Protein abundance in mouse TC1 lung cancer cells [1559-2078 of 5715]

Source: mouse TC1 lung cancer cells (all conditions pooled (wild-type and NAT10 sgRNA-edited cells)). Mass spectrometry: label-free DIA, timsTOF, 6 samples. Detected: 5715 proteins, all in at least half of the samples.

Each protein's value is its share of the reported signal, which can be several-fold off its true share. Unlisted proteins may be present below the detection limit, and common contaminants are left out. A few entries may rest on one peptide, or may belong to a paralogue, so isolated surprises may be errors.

1559. Ltbp1 [Q8CG19]  110 ppm
1560. Ints5 [Q8CHT3]  110 ppm
1561. Safb2 [Q80YR5]  110 ppm
1562. Far1 [Q922J9]  110 ppm
1563. Heatr1 [G3X9B1]  110 ppm
1564. Mvp [E9Q3X0]  110 ppm
1565. Ldlr [P35951]  110 ppm
1566. Rhot1 [Q8BG51]  110 ppm
1567. Pold2 [O35654]  110 ppm
1568. Slc25a12 [Q8BH59]  110 ppm
1569. H2-D1 [P01899]  110 ppm
1570. Mob1b/Mob1a [Q8BPB0]  110 ppm
1571. Erlin1 [Q91X78]  110 ppm
1572. Nploc4 [P60670]  110 ppm
1573. Arl6ip5 [Q8R5J9]  110 ppm
1574. Rrs1 [Q9CYH6]  110 ppm
1575. Gorasp2 [Q99JX3]  110 ppm
1576. Lasp1 [Q61792]  110 ppm
1577. Tex30 [Q3TUU5]  110 ppm
1578. Cul4b [A2A432]  110 ppm
1579. Drap1 [Q9D6N5]  110 ppm
1580. Trip13 [Q3UA06]  110 ppm
1581. Coa3 [Q9D2R6]  110 ppm
1582. Cpsf7 [Q8BTV2]  110 ppm
1583. Fam98a [Q3TJZ6]  110 ppm
1584. Ccdc47 [Q9D024]  110 ppm
1585. Snx18 [Q8C788]  110 ppm
1586. Mrpl16 [Q99N93]  110 ppm
1587. Smg5 [Q6ZPY2]  110 ppm
1588. Cks1b [P61025]  110 ppm
1589. Ndufs3 [Q9DCT2]  110 ppm
1590. Itga5 [P11688]  110 ppm
1591. Ppm1g [Q61074]  100 ppm
1592. Nadk2 [Q8C5H8]  100 ppm
1593. Rrp15 [Q9CYX7]  100 ppm
1594. Pelp1 [Q9DBD5]  100 ppm
1595. Stub1 [Q9WUD1]  100 ppm
1596. Rufy1 [Q8BIJ7]  100 ppm
1597. Prpf38a [Q4FK66]  100 ppm
1598. Noc4l [Q8BHY2]  100 ppm
1599. Msmo1 [Q9CRA4]  100 ppm
1600. Kiaa2013 [Q91X21]  100 ppm
1601. Tubg1 [P83887]  100 ppm
1602. Srpk1 [O70551]  100 ppm
1603. Tpm2 [A2AIM4]  100 ppm
1604. Mov10 [P23249]  100 ppm
1605. Rheb [Q921J2]  100 ppm
1606. Washc4 [Q3UMB9]  100 ppm
1607. Map1lc3b [Q9CQV6]  100 ppm
1608. Acap2 [Q6ZQK5]  100 ppm
1609. Nup107 [Q8BH74]  100 ppm
1610. Otud4 [B2RRE7]  100 ppm
1611. Ptpn12 [P35831]  100 ppm
1612. Kpna4 [O35343]  100 ppm
1613. Sec24b [Q80ZX0]  100 ppm
1614. Abhd10 [Q6PE15]  100 ppm
1615. Tpd52 [D3Z637]  100 ppm
1616. Htra2 [Q9JIY5]  100 ppm
1617. Slirp [Q9D8T7]  100 ppm
1618. Dap3 [Q9ER88]  100 ppm
1619. Pdk1 [Q8BFP9]  100 ppm
1620. Selenof [Q9ERR7]  100 ppm
1621. Pfkm [P47857]  100 ppm
1622. Plxnb2 [B2RXS4]  100 ppm
1623. Utp11 [Q9CZJ1]  100 ppm
1624. Hk1 [P17710]  100 ppm
1625. Inppl1 [Q6P549]  100 ppm
1626. Vps4b [P46467]  100 ppm
1627. Lypla2 [Q9WTL7]  100 ppm
1628. Psmg2 [Q9EST4]  100 ppm
1629. Ap1g1 [P22892]  100 ppm
1630. Nup85 [Q8R480]  100 ppm
1631. Ppp2r5d [Q7TNL5]  100 ppm
1632. Niban2 [Q8R1F1]  100 ppm
1633. Rprd1b [Q9CSU0]  100 ppm
1634. Xrcc1 [Q60596]  100 ppm
1635. Rpf2 [Q9JJ80]  100 ppm
1636. Pgm2 [Q7TSV4]  100 ppm
1637. Erlin2 [Q8BFZ9]  100 ppm
1638. Usp9x [P70398]  100 ppm
1639. Carhsp1 [Q9CR86]  100 ppm
1640. Scp2 [P32020]  100 ppm
1641. Smg1 [Q8BKX6]  100 ppm
1642. Ap1m1 [P35585]  100 ppm
1643. Smchd1 [Q6P5D8]  100 ppm
1644. Plcg1 [Q62077]  100 ppm
1645. RtcA [Q9D7H3]  100 ppm
1646. Tox4 [Q8BU11]  100 ppm
1647. Wbp4 [Q61048]  100 ppm
1648. Rpa2 [Q62193]  100 ppm
1649. Sntb2 [Q61235]  100 ppm
1650. Gnl1 [P36916]  100 ppm
1651. Lxn [P70202]  100 ppm
1652. Tbcd [Q8BYA0]  100 ppm
1653. Elac2 [Q80Y81]  100 ppm
1654. Ptk7 [Q8BKG3]  100 ppm
1655. Get4 [Q9D1H7]  100 ppm
1656. Ugp2 [Q91ZJ5]  100 ppm
1657. Ddx23 [D3Z0M9]  100 ppm
1658. Polr1a [O35134]  100 ppm
1659. Mrps21 [P58059]  100 ppm
1660. Hmbs [P22907]  100 ppm
1661. Gemin5 [Q8BX17]  100 ppm
1662. Tle3 [Q08122]  100 ppm
1663. Cep131 [Q62036]  100 ppm
1664. Stmn1 [P54227]  99 ppm
1665. Rsu1 [Q01730]  99 ppm
1666. Ints4 [Q8CIM8]  99 ppm
1667. Plaa [P27612]  99 ppm
1668. Rap1b [Q99JI6]  99 ppm
1669. Smad4 [P97471]  99 ppm
1670. Gng12 [Q9DAS9]  99 ppm
1671. Rfc3 [Q8R323]  99 ppm
1672. Rbm17 [Q8JZX4]  98 ppm
1673. Pbk [Q9JJ78]  98 ppm
1674. Eed [Q921E6]  98 ppm
1675. Sucla2 [Q9Z2I9]  98 ppm
1676. Mbnl2 [Q8C181]  98 ppm
1677. Ddx19a [Q61655]  98 ppm
1678. Rcor2 [Q8C796]  98 ppm
1679. Efcab14 [Q8BGQ6]  98 ppm
1680. Srprb [P47758]  98 ppm
1681. Gapvd1 [Q6PAR5]  98 ppm
1682. Bop1 [P97452]  97 ppm
1683. Map4k4 [A0A0A6YW53]  97 ppm
1684. Pogz [Q8BZH4]  97 ppm
1685. Ehd4 [Q9EQP2]  97 ppm
1686. Znf830 [Q8R1N0]  97 ppm
1687. Mphosph10 [Q810V0]  97 ppm
1688. Tubb2a [Q7TMM9]  97 ppm
1689. Ccar2 [Q8VDP4]  97 ppm
1690. Crkl [P47941]  97 ppm
1691. Dock7 [Q8R1A4]  97 ppm
1692. Ap1s1 [P61967]  97 ppm
1693. Lsm12 [Q9D0R8]  97 ppm
1694. Mlec [Q6ZQI3]  97 ppm
1695. Prkca [Q4VA93]  97 ppm
1696. Ctcf [Q61164]  97 ppm
1697. Wdr24 [Q8CFJ9]  97 ppm
1698. Ndufa6 [Q9CQZ5]  97 ppm
1699. Uap1 [Q91YN5]  96 ppm
1700. Aldh7a1 [Q9DBF1]  96 ppm
1701. Adpgk [Q8VDL4]  96 ppm
1702. Nup133 [Q8R0G9]  96 ppm
1703. Blmh [Q8R016]  96 ppm
1704. Srrt [Q99MR6]  96 ppm
1705. Reep5 [G3X8R0]  96 ppm
1706. Tsg101 [Q61187]  96 ppm
1707. Kif21a [Q9QXL2]  96 ppm
1708. Acp6 [Q8BP40]  96 ppm
1709. Ralb [Q9JIW9]  96 ppm
1710. Zyx [Q62523]  96 ppm
1711. Ppp6c [Q9CQR6]  96 ppm
1712. Ltn1 [Q6A009]  95 ppm
1713. Srp9 [P49962]  95 ppm
1714. Med12 [A2AGH6]  95 ppm
1715. Fhl2 [O70433]  95 ppm
1716. Stau1 [A2A5R8]  95 ppm
1717. Cope [O89079]  95 ppm
1718. Timm23 [Q9WTQ8]  95 ppm
1719. Ube2c [Q9D1C1]  95 ppm
1720. Fads1 [Q920L1]  95 ppm
1721. Npepl1 [Q6NSR8]  94 ppm
1722. Smc4 [Q8CG47]  94 ppm
1723. Cstf1 [Q99LC2]  94 ppm
1724. Ech1 [O35459]  94 ppm
1725. Dis3 [Q9CSH3]  94 ppm
1726. Usp39 [Q3TIX9]  94 ppm
1727. Dip2b [Q3UH60]  94 ppm
1728. Rabggta [Q9JHK4]  94 ppm
1729. Sepsecs [Q6P6M7]  94 ppm
1730. Epb41l3 [A7YY80]  94 ppm
1731. Commd2 [Q8BXC6]  94 ppm
1732. Nrdc [Q8BHG1]  94 ppm
1733. Ostf1 [Q62422]  94 ppm
1734. Chd8 [Q09XV5]  94 ppm
1735. Ddhd2 [Q80Y98]  94 ppm
1736. Pus7 [Q91VU7]  93 ppm
1737. Ndufs4 [Q9CXZ1]  93 ppm
1738. Ythdc2 [B2RR83]  93 ppm
1739. Ptgr1 [Q91YR9]  93 ppm
1740. Mpp1 [P70290]  93 ppm
1741. Ptcd2 [Q8R3K3]  93 ppm
1742. Paip1 [D3Z3J6]  93 ppm
1743. Sdf2l1 [Q9ESP1]  93 ppm
1744. Phpt1 [Q9DAK9]  93 ppm
1745. Atp11c [Q9QZW0]  93 ppm
1746. Cox7a2 [P48771]  93 ppm
1747. Ntmt1 [Q8R2U4]  93 ppm
1748. Ethe1 [Q9DCM0]  93 ppm
1749. Prkar1a [Q9DBC7]  93 ppm
1750. Rdh11 [Q9QYF1]  93 ppm
1751. Atp1b3 [P97370]  93 ppm
1752. Ube2e1 [P52482]  93 ppm
1753. Mak16 [Q8BGS0]  92 ppm
1754. Prim1 [P20664]  92 ppm
1755. Thumpd1 [Q99J36]  92 ppm
1756. Eya3 [P97480]  92 ppm
1757. Cox7c [P17665]  92 ppm
1758. Gnl3 [Q8CI11]  92 ppm
1759. Bcap29 [Q61334]  92 ppm
1760. Arfgap1 [Q9EPJ9]  92 ppm
1761. Esf1 [Q3V1V3]  92 ppm
1762. Dck [P43346]  92 ppm
1763. Srp68 [Q8BMA6]  92 ppm
1764. Nup54 [Q8BTS4]  92 ppm
1765. Cul7 [Q8VE73]  92 ppm
1766. Ipo11 [Q8K2V6]  92 ppm
1767. Glg1 [Q61543]  92 ppm
1768. Lactb2 [Q99KR3]  92 ppm
1769. Klhdc4 [G3X961]  92 ppm
1770. Exosc2 [Q8VBV3]  92 ppm
1771. Ociad1 [Q9CRD0]  92 ppm
1772. Eea1 [Q8BL66]  92 ppm
1773. Hirip3 [Q8BLH7]  91 ppm
1774. Ints3 [Q7TPD0]  91 ppm
1775. Cnot1 [Q6ZQ08]  91 ppm
1776. Prp4k [Q61136]  91 ppm
1777. Mnat1 [P51949]  91 ppm
1778. Dbnl [Q62418]  91 ppm
1779. Dhrs7b [Q99J47]  91 ppm
1780. Prkar2a [A0A0A6YX73]  91 ppm
1781. Nudt9 [Q8BVU5]  91 ppm
1782. Pxdn [Q3UQ28]  91 ppm
1783. Entpd6 [Q3U0P5]  91 ppm
1784. Dnajc13 [G3X922]  91 ppm
1785. Elp2 [Q91WG4]  90 ppm
1786. Ctnna1 [P26231]  90 ppm
1787. Parn [Q8VDG3]  90 ppm
1788. Sars2 [Q9JJL8]  90 ppm
1789. Polr2h [Q923G2]  90 ppm
1790. Mfsd10 [Q9D2V8]  90 ppm
1791. Gpx8 [Q9D7B7]  90 ppm
1792. Raver1 [Q9CW46]  90 ppm
1793. Hdgfl3 [Q9JMG7]  90 ppm
1794. Tnpo2 [E9PV58]  90 ppm
1795. Nes [Q6P5H2]  90 ppm
1796. Kdm1a [Q6ZQ88]  90 ppm
1797. Mrpl14 [Q9D1I6]  89 ppm
1798. Dhx38 [Q80X98]  89 ppm
1799. Reep6 [Q9JM62]  89 ppm
1800. Strn3 [Q9ERG2]  89 ppm
1801. Timm50 [Q9D880]  89 ppm
1802. Exosc10 [P56960]  89 ppm
1803. RTRAF [Q9CQE8]  89 ppm
1804. Rars2 [Q3U186]  89 ppm
1805. Mrpl3 [Q99N95]  89 ppm
1806. Micos13 [Q8R404]  89 ppm
1807. Emg1 [O35130]  89 ppm
1808. Actl6a [Q9Z2N8]  89 ppm
1809. Safb [D3YXK2]  89 ppm
1810. Pold1 [P52431]  88 ppm
1811. Dynlt1 [P51807]  88 ppm
1812. Polr3a [B2RXC6]  88 ppm
1813. Cbfb [Q08024]  88 ppm
1814. Gtf2b [P62915]  88 ppm
1815. Sf3b6 [P59708]  88 ppm
1816. Qki [Q9QYS9]  88 ppm
1817. Agps [Q8C0I1]  88 ppm
1818. Pdcl3 [Q8BVF2]  88 ppm
1819. Lman1 [Q9D0F3]  88 ppm
1820. Sec61b [Q9CQS8]  88 ppm
1821. Plod2 [E9Q718]  88 ppm
1822. Ufm1 [P61961]  88 ppm
1823. Ncoa5 [Q91W39]  88 ppm
1824. Nck1 [Q99M51]  88 ppm
1825. Nol11 [Q8BJW5]  88 ppm
1826. Spout1 [Q3UHX9]  88 ppm
1827. Rab23 [Q9D4I9]  88 ppm
1828. Slc29a1 [Q9JIM1]  87 ppm
1829. Rif1 [Q6PR54]  87 ppm
1830. Mrpl41 [Q9CQN7]  87 ppm
1831. Ik [Q9Z1M8]  87 ppm
1832. Sart1 [Q9Z315]  87 ppm
1833. Ndufa2 [Q9CQ75]  87 ppm
1834. Dock5 [B2RY04]  87 ppm
1835. Plgrkt [Q9D3P8]  87 ppm
1836. Gnaq [P21279]  87 ppm
1837. Cdc5l [Q6A068]  87 ppm
1838. Afdn [Q9QZQ1]  87 ppm
1839. Asrgl1 [Q8C0M9]  87 ppm
1840. Tbc1d15 [Q9CXF4]  87 ppm
1841. Gabarapl2 [P60521]  87 ppm
1842. Arglu1 [Q3UL36]  87 ppm
1843. Luzp4 [B1AV09]  87 ppm
1844. Src [P05480]  87 ppm
1845. Imp4 [Q8VHZ7]  87 ppm
1846. Rbm28 [Q8CGC6]  86 ppm
1847. Mrpl27 [Q99N92]  86 ppm
1848. Trim32 [Q8CH72]  86 ppm
1849. Gtf2i [Q3UHU8]  86 ppm
1850. Rock2 [P70336]  86 ppm
1851. Trip12 [G5E870]  86 ppm
1852. Ppp4c [P97470]  86 ppm
1853. Ppt1 [O88531]  86 ppm
1854. Atp1b1 [P14094]  86 ppm
1855. Polr2a [P08775]  86 ppm
1856. Chp1 [P61022]  86 ppm
1857. Gstm1 [P10649]  86 ppm
1858. Ndufaf2 [Q59J78]  86 ppm
1859. Upf2 [A2AT37]  86 ppm
1860. Tns3 [Q5SSZ5]  86 ppm
1861. Samm50 [Q8BGH2]  86 ppm
1862. Mesd [Q9ERE7]  86 ppm
1863. Sec13 [Q9D1M0]  86 ppm
1864. Aco1 [P28271]  86 ppm
1865. Tmem11 [Q8BK08]  86 ppm
1866. Tma7 [Q8K003]  86 ppm
1867. Derl1 [Q99J56]  86 ppm
1868. Bcas2 [Q9D287]  86 ppm
1869. Kcnn4 [O89109]  86 ppm
1870. Cpt1a [P97742]  86 ppm
1871. Esx1 [A2AG22]  85 ppm
1872. Gtpbp1 [O08582]  85 ppm
1873. Golgb1 [E9PVZ8]  85 ppm
1874. Ubr2 [Q6WKZ8]  85 ppm
1875. Sh3glb1 [Q9JK48]  85 ppm
1876. Snx1 [Q9WV80]  85 ppm
1877. Hibch [Q8QZS1]  85 ppm
1878. Pik3c2g [O70167]  85 ppm
1879. Morc3 [F7BJB9]  85 ppm
1880. Gbf1 [Q6DFZ1]  85 ppm
1881. Apeh [Q8R146]  85 ppm
1882. Cpsf3 [Q9QXK7]  85 ppm
1883. Cobll1 [Q3UMF0]  85 ppm
1884. Stxbp1 [O08599]  85 ppm
1885. Clasp2 [Q8BRT1]  84 ppm
1886. Ppil1 [Q9D0W5]  84 ppm
1887. Nptn [P97300]  84 ppm
1888. Bles03 [Q8VD62]  84 ppm
1889. Gpd1l [Q3ULJ0]  84 ppm
1890. Uckl1 [Q91YL3]  84 ppm
1891. Frg1 [P97376]  84 ppm
1892. Mrps34 [Q9JIK9]  84 ppm
1893. Adss1 [P28650]  84 ppm
1894. Coro7 [Q9D2V7]  84 ppm
1895. Nle1 [Q8VEJ4]  84 ppm
1896. Grsf1 [Q8C5Q4]  84 ppm
1897. Eps15l1 [Q60902]  84 ppm
1898. Ppp1r12a [Q9DBR7]  84 ppm
1899. Vps16 [Q920Q4]  84 ppm
1900. Acadm [P45952]  84 ppm
1901. Stoml2 [Q99JB2]  84 ppm
1902. Pdxk [Q8K183]  84 ppm
1903. Rabggtb [P53612]  84 ppm
1904. Nxn [P97346]  84 ppm
1905. Trim65 [Q8BFW4]  84 ppm
1906. Cdk9 [Q99J95]  83 ppm
1907. Mfge8 [P21956]  83 ppm
1908. Ubfd1 [Q78JW9]  83 ppm
1909. Sgcd [P82347]  83 ppm
1910. Ddx20 [Q9JJY4]  83 ppm
1911. Atp13a1 [Q9EPE9]  83 ppm
1912. Dnajc9 [Q91WN1]  83 ppm
1913. Mpi [Q924M7]  83 ppm
1914. Nek7 [Q9ES74]  83 ppm
1915. Acot13 [Q9CQR4]  83 ppm
1916. Arfgap2 [Q99K28]  83 ppm
1917. Mtx1 [A0A6I8MWZ8]  83 ppm
1918. Poglut2 [Q9JHP7]  83 ppm
1919. Rbms1 [E9PZ21]  83 ppm
1920. Klc2 [D3YXZ3]  83 ppm
1921. Nfkb2 [Q9WTK5]  83 ppm
1922. Ndufb9 [Q9CQJ8]  83 ppm
1923. Pnkp [Q9JLV6]  83 ppm
1924. Cyp20a1 [Q8BKE6]  83 ppm
1925. Atp6v1e1 [P50518]  83 ppm
1926. Tmx3 [Q8BXZ1]  83 ppm
1927. Mcts2 [Q9CQ21]  83 ppm
1928. Cav1 [P49817]  83 ppm
1929. Kif2c [Q922S8]  83 ppm
1930. Fbxo6 [Q9QZN4]  82 ppm
1931. Sms [P97355]  82 ppm
1932. Ier3ip1 [Q9CR20]  82 ppm
1933. Myadm [O35682]  82 ppm
1934. Msh6 [P54276]  82 ppm
1935. Cnot9 [Q9JKY0]  82 ppm
1936. Adnp [Q9Z103]  82 ppm
1937. Ncapd2 [A0A0R4J0H7]  82 ppm
1938. Tmed2 [Q9R0Q3]  82 ppm
1939. Faf2 [Q3TDN2]  82 ppm
1940. Eif2b4 [Q61749]  82 ppm
1941. Tfam [P40630]  82 ppm
1942. Bysl [O54825]  82 ppm
1943. Cpsf2 [O35218]  82 ppm
1944. Mki67 [E9PVX6]  82 ppm
1945. Eogt [Q8BYW9]  82 ppm
1946. Tex264 [E9Q137]  82 ppm
1947. Glb1 [P23780]  82 ppm
1948. Pno1 [Q9CPS7]  82 ppm
1949. Rpap3 [Q9D706]  82 ppm
1950. Scfd1 [Q8BRF7]  82 ppm
1951. Dctn2 [Q99KJ8]  82 ppm
1952. Mrpl11 [Q9CQF0]  81 ppm
1953. Nfib [P97863]  81 ppm
1954. Snx3 [O70492]  81 ppm
1955. Cep170 [Q6A065]  81 ppm
1956. Nt5dc3 [Q3UHB1]  81 ppm
1957. Gmds [Q8K0C9]  81 ppm
1958. Mrpl39 [Q9JKF7]  81 ppm
1959. Fip1l1 [Q9D824]  81 ppm
1960. Terf2 [O35144]  81 ppm
1961. Actr1a [P61164]  81 ppm
1962. Gchfr [P99025]  80 ppm
1963. Zc3h15 [Q3TIV5]  80 ppm
1964. Qtrt1 [Q9JMA2]  80 ppm
1965. Bola2 [Q8BGS2]  80 ppm
1966. Gne [Q3UW64]  80 ppm
1967. Sart3 [Q9JLI8]  80 ppm
1968. Yme1l1 [O88967]  80 ppm
1969. Dnajc2 [P54103]  80 ppm
1970. Cfap20 [Q8BTU1]  80 ppm
1971. Trmt6 [Q8CE96]  80 ppm
1972. Cat [P24270]  80 ppm
1973. Calm1/Calm2/Calm3 [P0DP26]  80 ppm
1974. Msh2 [P43247]  80 ppm
1975. Myo7a [P97479]  80 ppm
1976. Cisd2 [Q9CQB5]  80 ppm
1977. Atp6v1c1 [Q9Z1G3]  80 ppm
1978. Pin4 [Q9CWW6]  79 ppm
1979. Marchf5 [Q3KNM2]  79 ppm
1980. Ogfr [Q99PG2]  79 ppm
1981. Pwp1 [Q99LL5]  79 ppm
1982. Dnaja3 [Q99M87]  79 ppm
1983. Lsm1 [Q8VC85]  79 ppm
1984. Mtatp6 [P00848]  79 ppm
1985. Slc12a2 [P55012]  79 ppm
1986. Nudcd1 [Q6PIP5]  79 ppm
1987. Ankrd17 [Q99NH0]  79 ppm
1988. Sqor [Q9R112]  79 ppm
1989. Uqcrq [Q9CQ69]  79 ppm
1990. Eif2b5 [Q8CHW4]  79 ppm
1991. Cbx1 [P83917]  79 ppm
1992. Rfc5 [Q9D0F6]  79 ppm
1993. Pdlim5 [Q8CI51]  79 ppm
1994. Wdr76 [A6PWY4]  79 ppm
1995. Pank3 [Q8R2W9]  79 ppm
1996. Znrd2 [P56873]  78 ppm
1997. Slc35a4 [A0A087WQH8]  78 ppm
1998. Polr1b [P70700]  78 ppm
1999. Mettl17 [Q3U2U7]  78 ppm
2000. Vps25 [Q9CQ80]  78 ppm
2001. Slc9a1 [Q61165]  78 ppm
2002. Mrps9 [Q9D7N3]  78 ppm
2003. Afg2a [Q3UMC0]  78 ppm
2004. Riox2 [Q8CD15]  78 ppm
2005. Rbfox2 [Q8BP71]  78 ppm
2006. Dhx34 [A0A0R4J217]  78 ppm
2007. Ndufaf7 [Q9CWG8]  78 ppm
2008. Pi4ka [E9Q3L2]  78 ppm
2009. Lrrk2 [Q5S006]  78 ppm
2010. Ampd2 [Q9DBT5]  78 ppm
2011. Ptpa [P58389]  78 ppm
2012. Ythdf2 [Q91YT7]  78 ppm
2013. Mia3 [Q8BI84]  78 ppm
2014. Ube2a [Q9Z255]  78 ppm
2015. Ptrh2 [Q8R2Y8]  78 ppm
2016. Luc7l [Q9CYI4]  78 ppm
2017. Ifi211 [P0DOV1]  77 ppm
2018. Tm9sf2 [P58021]  77 ppm
2019. Ppie [Q9QZH3]  77 ppm
2020. Cdk4 [P30285]  77 ppm
2021. Ddx49 [Q4FZF3]  77 ppm
2022. Mrpl17 [Q9D8P4]  77 ppm
2023. Arhgef40 [Q3UPH7]  77 ppm
2024. Mob4 [Q6PEB6]  77 ppm
2025. Cdk6 [Q64261]  77 ppm
2026. Prkag1 [O54950]  77 ppm
2027. Nmt1 [O70310]  77 ppm
2028. Map2k4 [P47809]  77 ppm
2029. Fam50a [Q9WV03]  77 ppm
2030. Smarcad1 [Q04692]  77 ppm
2031. Ivd [Q9JHI5]  77 ppm
2032. Wdr4 [Q9EP82]  77 ppm
2033. Sltm [Q8CH25]  77 ppm
2034. Sdad1 [Q80UZ2]  77 ppm
2035. Spin1 [Q61142]  77 ppm
2036. Gclc [P97494]  76 ppm
2037. Acsl3 [Q9CZW4]  76 ppm
2038. Dst [S4R1P5]  76 ppm
2039. Flii [Q9JJ28]  76 ppm
2040. Cyb5r1 [Q9DB73]  76 ppm
2041. Rrp7a [Q9D1C9]  76 ppm
2042. Dlg3 [P70175]  76 ppm
2043. Cox5a [P12787]  76 ppm
2044. Acsl1 [P41216]  76 ppm
2045. Hdhd2 [Q3UGR5]  76 ppm
2046. Pfdn4 [E9Q6U4]  76 ppm
2047. Pcbp4 [P57724]  76 ppm
2048. Fbxo7 [Q3U7U3]  76 ppm
2049. Ubr5 [A0A2I3BQS6]  76 ppm
2050. Dnajc11 [Q5U458]  76 ppm
2051. Romo1 [P60603]  76 ppm
2052. Mrps22 [Q9CXW2]  76 ppm
2053. Sh3bgrl2 [Q8BG73]  76 ppm
2054. Prps1l1 [Q8C5R8]  76 ppm
2055. Dera [Q91YP3]  76 ppm
2056. Cul2 [Q9D4H8]  76 ppm
2057. Zc3hav1 [D3Z5I1]  75 ppm
2058. Lmf2 [Q8C3X8]  75 ppm
2059. Krtcap2 [Q5RL79]  75 ppm
2060. Aars2 [Q14CH7]  75 ppm
2061. Mrpl12 [Q9DB15]  75 ppm
2062. Pmvk [Q9D1G2]  75 ppm
2063. Ptpn23 [Q6PB44]  75 ppm
2064. Gys1 [Q9Z1E4]  75 ppm
2065. Heatr3 [Q8BQM4]  75 ppm
2066. Eif2b3 [B1AUN2]  75 ppm
2067. Smap [Q9R0P4]  75 ppm
2068. Unc119b [Q8C4B4]  75 ppm
2069. Nit2 [Q9JHW2]  75 ppm
2070. Snw1 [A0A0B4J1E2]  75 ppm
2071. Ppig [A2AR02]  75 ppm
2072. Mrpl22 [Q8BU88]  75 ppm
2073. mt-Co3 [P00416]  75 ppm
2074. Thyn1 [Q91YJ3]  75 ppm
2075. Eif2b2 [Q99LD9]  75 ppm
2076. Rpe [Q8VEE0]  74 ppm
2077. Sar1b [Q9CQC9]  74 ppm
2078. Gnai3 [Q9DC51]  74 ppm